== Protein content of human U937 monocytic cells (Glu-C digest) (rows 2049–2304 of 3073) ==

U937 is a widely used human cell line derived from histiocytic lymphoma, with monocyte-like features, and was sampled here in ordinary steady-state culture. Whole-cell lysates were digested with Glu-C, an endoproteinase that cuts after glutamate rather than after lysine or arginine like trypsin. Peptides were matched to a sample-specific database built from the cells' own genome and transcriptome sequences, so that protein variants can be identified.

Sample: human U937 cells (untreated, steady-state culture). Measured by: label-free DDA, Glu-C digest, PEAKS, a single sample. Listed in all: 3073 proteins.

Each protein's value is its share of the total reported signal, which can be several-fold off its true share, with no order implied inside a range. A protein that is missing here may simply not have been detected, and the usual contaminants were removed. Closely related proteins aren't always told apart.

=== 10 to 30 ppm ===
AP2-associated protein kinase 1 (AAK1) [Q2M2I8]
Low molecular weight phosphotyrosine protein phosphatase (ACP1) [P24666]
Acylglycerol kinase, mitochondrial (AGK) [Q53H12]
Agrin (AGRN) [O00468]
Axin interactor, dorsalization-associated protein (AIDA) [Q96BJ3]
Adenylate kinase isoenzyme 6 (AK6) [Q9Y3D8]
A-kinase anchor protein 17A (AKAP17A) [Q02040]
RAC-beta serine/threonine-protein kinase (AKT2) [P31751]
Dolichyl-phosphate beta-glucosyltransferase (ALG5) [Q9Y673]
Serine/threonine-protein kinase A-Raf (ARAF) [P10398]
Brefeldin A-inhibited guanine nucleotide-exchange protein 1 (ARFGEF1) [Q9Y6D6]
Rho GTPase-activating protein 25 (ARHGAP25) [P42331]
E3 ubiquitin-protein ligase ARIH2 (ARIH2) [O95376]
Protein ARK2N (ARK2N) [Q96B23]
Endoplasmic reticulum transmembrane helix translocase (ATP13A1) [Q9HD20]
V-type proton ATPase subunit H (ATP6V1H) [Q9UI12]
Ataxin-10 (ATXN10) [Q9UBB4]
B-cell CLL/lymphoma 7 protein family member C (BCL7C) [Q8WUZ0]
Dehydrogenase/reductase SDR family member 6 (BDH2) [Q9BUT1]
Biogenesis of lysosome-related organelles complex 1 subunit 6 (BLOC1S6) [Q9UL45]
Ribosome biogenesis protein BMS1 homolog (BMS1) [Q14692]
BTB/POZ domain-containing protein 2 (BTBD2) [Q9BX70]
Caspase-6 (CASP6) [P55212]
Coiled-coil domain-containing protein 32 (CCDC32) [Q9BV29]
Cyclin-dependent kinase 2 (CDK2) [P24941]
Cyclin-dependent kinase 5 (CDK5) [Q00535]
Centrosome-associated protein 350 (CEP350) [Q5VT06]
Cilia- and flagella-associated protein 36 (CFAP36) [Q96G28]
Small ribosomal subunit protein mS37 (CHCHD1) [Q96BP2]
Chromodomain-helicase-DNA-binding protein 3 (CHD3) [Q12873]
Chitinase domain-containing protein 1 (CHID1) [Q9BWS9]
Chromatin accessibility complex protein 1 (CHRAC1) [Q9NRG0]
H(+)/Cl(-) exchange transporter 7 (CLCN7) [P51798]
COX assembly mitochondrial protein homolog (CMC1) [Q7Z7K0]
CCR4-NOT transcription complex subunit 11 (CNOT11) [Q9UKZ1]
2',3'-cyclic-nucleotide 3'-phosphodiesterase (CNP) [P09543]
Cytochrome c oxidase assembly factor 5 (COA5) [Q86WW8]
COP9 signalosome complex subunit 6 (COPS6) [Q7L5N1]
COP9 signalosome complex subunit 8 (COPS8) [Q99627]
Quinone oxidoreductase-like protein 1 (CRYZL1) [O95825]
Cleavage stimulation factor subunit 1 (CSTF1) [Q05048]
Small ribosomal subunit protein mS29 (DAP3) [P51398]
Aspartate--tRNA ligase, mitochondrial (DARS2) [Q6PI48]
Probable ATP-dependent RNA helicase DDX41 (DDX41) [Q9UJV9]
DENN domain-containing protein 10 (DENND10) [Q8TCE6]
DENN domain-containing protein 4B (DENND4B) [O75064]
Diacylglycerol O-acyltransferase 1 (DGAT1) [O75907]
Dimethyladenosine transferase (DIMT1) [Q9UNQ2]
DnaJ homolog subfamily C member 9 (DNAJC9) [Q8WXX5]
Dedicator of cytokinesis protein 8 (DOCK8) [Q8NF50]
Docking protein 1 (DOK1) [Q99704]
tRNA-dihydrouridine(47) synthase [NAD(P)(+)]-like (DUS3L) [Q96G46]
Deoxyuridine 5'-triphosphate nucleotidohydrolase, mitochondrial (DUT) [P33316]
Cytoplasmic dynein 1 light intermediate chain 1 (DYNC1LI1) [Q9Y6G9]
ELL-associated factor 2 (EAF2) [Q96CJ1]
E2F-associated phosphoprotein (EAPP) [Q56P03]
Enhancer of mRNA-decapping protein 3 (EDC3) [Q96F86]
Peroxisomal bifunctional enzyme (EHHADH) [Q08426]
Eukaryotic translation initiation factor 3 subunit B (EIF3B) [P55884]
Eukaryotic translation initiation factor 4E (EIF4E) [P06730]
ETS-related transcription factor Elf-1 (ELF1) [P32519]
Elongator complex protein 2 (ELP2) [Q6IA86]
Endoplasmic reticulum membrane protein complex subunit 7 (EMC7) [Q9NPA0]
Echinoderm microtubule-associated protein-like 2 (EML2) [O95834]
Ectopic P granules protein 5 homolog (EPG5) [Q9HCE0]
General transcription and DNA repair factor IIH helicase subunit XPD (ERCC2) [P18074]
Exocyst complex component 3-like protein 4 (EXOC3L4) [Q17RC7]
Exosome complex component RRP40 (EXOSC3) [Q9NQT5]
Exosome complex component RRP43 (EXOSC8) [Q96B26]
Protein FAM50A (FAM50A) [Q14320]
IgG receptor FcRn large subunit p51 (FCGRT) [P55899]
Squalene synthase (FDFT1) [P37268]
Ferry endosomal RAB5 effector complex subunit 3 (FERRY3) [Q9NQ89]
Tyrosine-protein kinase Fes/Fps (FES) [P07332]
Pre-mRNA 3'-end-processing factor FIP1 (FIP1L1) [Q6UN15]
FK506-binding protein 15 (FKBP15) [Q5T1M5]
Formin-binding protein 4 (FNBP4) [Q8N3X1]
Protein farnesyltransferase/geranylgeranyltransferase type-1 subunit alpha (FNTA) [P49354]
Forkhead box protein O3 (FOXO3) [O43524]
Frataxin, mitochondrial (FXN) [Q16595]
Cyclin-G-associated kinase (GAK) [O14976]
N-acetylgalactosamine-6-sulfatase (GALNS) [P34059]
N-acetylgalactosaminyltransferase 7 (GALNT7) [Q86SF2]
H/ACA ribonucleoprotein complex subunit 1 (GAR1) [Q9NY12]
Glutamate--cysteine ligase catalytic subunit (GCLC) [P48506]
ADP-ribosylation factor-binding protein GGA2 (GGA2) [Q9UJY4]
Glycolipid transfer protein (GLTP) [Q9NZD2]
Mannose-1-phosphate guanylyltransferase regulatory subunit alpha (GMPPA) [Q96IJ6]
Golgin subfamily A member 4 (GOLGA4) [Q13439]
Golgi integral membrane protein 4 (GOLIM4) [O00461]
Golgi pH regulator A (GPR89A) [B7ZAQ6]
Golgi pH regulator B (GPR89B) [P0CG08]
HEAT repeat-containing protein 3 (HEATR3) [Q7Z4Q2]
3-hydroxyisobutyryl-CoA hydrolase, mitochondrial (HIBCH) [Q6NVY1]
Hexokinase-1 (HK1) [P19367]
Heat shock factor protein 1 (HSF1) [Q00613]
Phosphatidylinositol 3,4,5-trisphosphate 5-phosphatase 2 (INPPL1) [O15357]
IQ motif and SEC7 domain-containing protein 1 (IQSEC1) [Q6DN90]
Iron-sulfur cluster assembly enzyme ISCU (ISCU) [Q9H1K1]
Inositol 1,4,5-trisphosphate-gated calcium channel ITPR2 (ITPR2) [Q14571]
Protein IWS1 homolog (IWS1) [Q96ST2]
Probable JmjC domain-containing histone demethylation protein 2C (JMJD1C) [Q15652]
Lysine-specific demethylase 6A (KDM6A) [O15550]
Kinesin light chain 2 (KLC2) [Q9H0B6]
Importin subunit alpha-7 (KPNA6) [O60684]
Protein KTI12 homolog (KTI12) [Q96EK9]
Serine beta-lactamase-like protein LACTB, mitochondrial (LACTB) [P83111]
Leucine-rich repeat-containing protein 40 (LRRC40) [Q9H9A6]
U6 snRNA-associated Sm-like protein LSm1 (LSM1) [O15116]
m-AAA protease-interacting protein 1, mitochondrial (MAIP1) [Q8WWC4]
Protein MAK16 homolog (MAK16) [Q9BXY0]
Epididymis-specific alpha-mannosidase (MAN2B2) [Q9Y2E5]
Microtubule-associated protein RP/EB family member 2 (MAPRE2) [Q15555]
Methyl-CpG-binding domain protein 2 (MBD2) [Q9UBB5]
Mapk-regulated corepressor-interacting protein 1 (MCRIP1) [C9JLW8]
7SK snRNA methylphosphate capping enzyme (MEPCE) [Q7L2J0]
rRNA N(6)-adenosine-methyltransferase METTL5 (METTL5) [Q9NRN9]
Methylmalonyl-CoA mutase, mitochondrial (MMUT) [P22033]
Helicase MOV-10 (MOV10) [Q9HCE1]
Mannose-6-phosphate isomerase (MPI) [P34949]
Large ribosomal subunit protein mL37 (MRPL37) [Q9BZE1]
Large ribosomal subunit protein mL55 (MRPL55) [Q7Z7F7]
mRNA turnover protein 4 homolog (MRTO4) [Q9UKD2]
Membrane-spanning 4-domains subfamily A member 3 (MS4A3) [Q96HJ5]
DNA mismatch repair protein Msh3 (MSH3) [P20585]
Translation initiation factor IF-2, mitochondrial (MTIF2) [P46199]
Myb-related protein A (MYBL1) [P10243]
Myeloid differentiation primary response protein MyD88 (MYD88) [Q99836]
NAD kinase 2, mitochondrial (NADK2) [Q4G0N4]
Asparaginyl-tRNA synthetase (NARS2) [Q96I59]
Condensin complex subunit 2 (NCAPH) [Q15003]
Nuclear cap-binding protein subunit 1 (NCBP1) [Q09161]
Nck-associated protein 1 (NCKAP1) [Q9Y2A7]
NADH dehydrogenase [ubiquinone] 1 alpha subcomplex assembly factor 2 (NDUFAF2) [Q8N183]
Negative elongation factor C/D (NELFCD) [Q8IXH7]
NFATC2-interacting protein (NFATC2IP) [Q8NCF5]
60S ribosome subunit biogenesis protein NIP7 homolog (NIP7) [Q9Y221]
Protein NipSnap homolog 1 (NIPSNAP1) [Q9BPW8]
Glycylpeptide N-tetradecanoyltransferase 1 (NMT1) [P30419]
Nucleolar protein 8 (NOL8) [Q76FK4]
Nucleolar protein 16 (NOP16) [Q9Y3C1]
Nuclear protein localization protein 4 homolog (NPLOC4) [Q8TAT6]
GTPase NRas (NRAS) [P01111]
Cytosolic Fe-S cluster assembly factor NUBP1 (NUBP1) [P53384]
Diphosphoinositol polyphosphate phosphohydrolase 1 (NUDT3) [O95989]
Nuclear RNA export factor 1 (NXF1) [Q9UBU9]
Protein Mis18-beta (OIP5) [O43482]
Polyadenylate-binding protein 2 (PABPN1) [Q86U42]
Protein PAT1 homolog 1 (PATL1) [Q86TB9]
Programmed cell death protein 10 (PDCD10) [Q9BUL8]
Protein disulfide-isomerase A5 (PDIA5) [Q14554]
Protein pelota homolog (PELO) [Q9BRX2]
Phosphatase and actin regulator 3 (PHACTR3) [Q96KR7]
PHD finger protein 10 (PHF10) [Q8WUB8]
PHD finger protein 14 (PHF14) [O94880]
Phosphatidylinositol 5-phosphate 4-kinase type-2 alpha (PIP4K2A) [P48426]
Cytosolic phospholipase A2 (PLA2G4A) [P47712]
Phospholipase A-2-activating protein (PLAA) [Q9Y263]
Arginine/serine-rich protein PNISR (PNISR) [Q8TF01]
DNA-directed RNA polymerase II subunit RPB4 (POLR2D) [O15514]
DNA-directed RNA polymerase III subunit RPC4 (POLR3D) [P05423]
DNA-directed RNA polymerase, mitochondrial (POLRMT) [O00411]
Inositol hexakisphosphate and diphosphoinositol-pentakisphosphate kinase 2 (PPIP5K2) [O43314]
Protein phosphatase inhibitor 2 (PPP1R2) [P41236]
Serine/threonine-protein phosphatase 2A catalytic subunit alpha isoform (PPP2CA) [P67775]
Serine/threonine-protein phosphatase 2A 56 kDa regulatory subunit epsilon isoform (PPP2R5E) [Q16537]
Protein regulator of cytokinesis 1 (PRC1) [O43663]
DNA primase large subunit (PRIM2) [P49643]
U4/U6 small nuclear ribonucleoprotein Prp3 (PRPF3) [O43395]
Protein PRRC1 (PRRC1) [Q96M27]
Proteasome subunit alpha type-1 (PSMA1) [P25786]
Proteasome subunit beta type-4 (PSMB4) [P28070]
PSME3-interacting protein (PSME3IP1) [Q9GZU8]
Serine/threonine-protein phosphatase 2A activator (PTPA) [Q15257]
Pumilio homolog 3 (PUM3) [Q15397]
Transcriptional regulator protein Pur-beta (PURB) [Q96QR8]
Dihydropteridine reductase (QDPR) [P09417]
Rab GTPase-activating protein 1 (RABGAP1) [Q9Y3P9]
Rab5 GDP/GTP exchange factor (RABGEF1) [Q9UJ41]
Geranylgeranyl transferase type-2 subunit beta (RABGGTB) [P53611]
Rab-like protein 3 (RABL3) [Q5HYI8]
Rac GTPase-activating protein 1 (RACGAP1) [Q9H0H5]
RB1-inducible coiled-coil protein 1 (RB1CC1) [Q8TDY2]
Pre-mRNA-splicing factor RBM22 (RBM22) [Q9NW64]
RNA-binding protein 5 (RBM5) [P52756]
RNA-binding motif protein, X chromosome (RBMX) [P38159]
Retinol dehydrogenase 11 (RDH11) [Q8TC12]
E3 ubiquitin-protein ligase RLIM (RLIM) [Q9NVW2]
E3 ubiquitin-protein ligase RNF31 (RNF31) [Q96EP0]
SAP30-binding protein (SAP30BP) [Q9UHR5]
Serine--tRNA ligase, mitochondrial (SARS2) [Q9NP81]
Protein SCAF11 (SCAF11) [Q99590]
Succinate dehydrogenase assembly factor 4, mitochondrial (SDHAF4) [Q5VUM1]
SEC23-interacting protein (SEC23IP) [Q9Y6Y8]
Translocation protein SEC63 homolog (SEC63) [Q9UGP8]
P-selectin glycoprotein ligand 1 (SELPLG) [Q14242]
Sideroflexin-4 (SFXN4) [Q6P4A7]
Proton-coupled zinc antiporter SLC30A1 (SLC30A1) [Q9Y6M5]
Pre-mRNA-splicing factor SLU7 (SLU7) [O95391]
Serine/threonine-protein kinase SMG1 (SMG1) [Q96Q15]
Smad nuclear-interacting protein 1 (SNIP1) [Q8TAD8]
U1 small nuclear ribonucleoprotein A (SNRPA) [P09012]
Sorting nexin-15 (SNX15) [Q9NRS6]
Vinexin (SORBS3) [O60504]
Serine palmitoyltransferase 2 (SPTLC2) [O15270]
Steroid receptor RNA activator 1 (SRA1) [Q9HD15]
Signal transducing adapter molecule 2 (STAM2) [O75886]
Syntaxin-10 (STX10) [O60499]
Syntaxin-binding protein 3 (STXBP3) [O00186]
Serine/threonine-protein kinase TAO1 (TAOK1) [Q7L7X3]
Threonine--tRNA ligase, mitochondrial (TARS2) [Q9BW92]
Threonine--tRNA ligase 2, cytoplasmic (TARS3) [A2RTX5]
Protein TASOR (TASOR) [Q9UK61]
F-box-like/WD repeat-containing protein TBL1XR1 (TBL1XR1) [Q9BZK7]
Trichoplein keratin filament-binding protein (TCHP) [Q9BT92]
Transcription factor EB (TFEB) [P19484]
THO complex subunit 5 (THOC5) [Q13769]
THO complex subunit 6 (THOC6) [Q86W42]
THO complex subunit 7 (THOC7) [Q6I9Y2]
Mitochondrial import inner membrane translocase subunit Tim10 (TIMM10) [P62072]
Complex I assembly factor TIMMDC1, mitochondrial (TIMMDC1) [Q9NPL8]
Transducin-like enhancer protein 3 (TLE3) [Q04726]
Transmembrane protein 120A (TMEM120A) [Q9BXJ8]
Transmembrane protein 168 (TMEM168) [Q9H0V1]
Thioredoxin-related transmembrane protein 1 (TMX1) [Q9H3N1]
Protein disulfide-isomerase TMX3 (TMX3) [Q96JJ7]
Tensin-3 (TNS3) [Q68CZ2]
Target of EGR1 protein 1 (TOE1) [Q96GM8]
Pachytene checkpoint protein 2 homolog (TRIP13) [Q15645]
tRNA (guanine(27)-N(2))-dimethyltransferase (TRMT1L) [Q7Z2T5]
CCA tRNA nucleotidyltransferase 1, mitochondrial (TRNT1) [Q96Q11]
Tubulin beta-2A chain (TUBB2A) [Q13885]
Gamma-tubulin complex component 2 (TUBGCP2) [Q9BSJ2]
Speckle targeted PIP5K1A-regulated poly(A) polymerase (TUT1) [Q9H6E5]
UDP-N-acetylhexosamine pyrophosphorylase (UAP1) [Q16222]
Ubiquitin-associated protein 2 (UBAP2) [Q5T6F2]
Ubiquitin-conjugating enzyme E2 G2 (UBE2G2) [P60604]
UBX domain-containing protein 1 (UBXN1) [Q04323]
Ubiquitin-fold modifier-conjugating enzyme 1 (UFC1) [Q9Y3C8]
Probable U3 small nucleolar RNA-associated protein 11 (UTP11) [Q9Y3A2]
Versican core protein (VCAN) [P13611]
Vacuolar protein-sorting-associated protein 36 (VPS36) [Q86VN1]
Vesicle transport through interaction with t-SNAREs homolog 1A (VTI1A) [Q96AJ9]
Wings apart-like protein homolog (WAPL) [Q7Z5K2]
WD repeat-containing protein 46 (WDR46) [O15213]
WD repeat-containing protein 47 (WDR47) [O94967]
Bifunctional 3'-5' exonuclease/ATP-dependent helicase WRN (WRN) [Q14191]
DNA repair protein complementing XP-C cells (XPC) [Q01831]
Zinc finger and BTB domain-containing protein 40 (ZBTB40) [Q9NUA8]
Zinc finger CCCH domain-containing protein 14 (ZC3H14) [Q6PJT7]
Zinc finger E-box-binding homeobox 2 (ZEB2) [O60315]
AN1-type zinc finger protein 5 (ZFAND5) [O76080]
Zinc finger FYVE domain-containing protein 26 (ZFYVE26) [Q68DK2]
Zinc finger protein 24 (ZNF24) [P17028]
Zinc finger protein 768 (ZNF768) [Q9H5H4]
Zinc finger Ran-binding domain-containing protein 2 (ZRANB2) [O95218]